PF3D7_1039000, non-specific serine/threonine protein kinase, Plasmodium falciparum

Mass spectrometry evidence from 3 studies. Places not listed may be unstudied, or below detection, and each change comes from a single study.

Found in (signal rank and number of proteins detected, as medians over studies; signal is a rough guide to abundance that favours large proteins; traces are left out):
  asexual blood stage (Plasmodium falciparum with Homo sapiens); rank 2000 of 5900 (1 study)
  cultured cells; rank 2400 of 3500 (1 study)
  gametocytes; rank 2700 of 4300 (1 study)